## Cricetulus griseus Ribosome assembly factor mrt4 (I79_014425) [G3HU22]

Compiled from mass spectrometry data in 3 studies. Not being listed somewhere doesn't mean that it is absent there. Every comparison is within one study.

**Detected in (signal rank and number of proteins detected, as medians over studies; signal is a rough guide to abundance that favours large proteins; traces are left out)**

* CHO-K1GS cells — #1400 of 4700 (1 study)
* CHO-K1 cells — #1600 of 5000 (2 studies, 1100 to 2200)

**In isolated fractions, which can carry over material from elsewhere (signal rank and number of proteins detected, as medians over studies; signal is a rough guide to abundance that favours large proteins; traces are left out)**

* CHO cells, subcellular fractions pooled — #1300 of 4600 (1 study)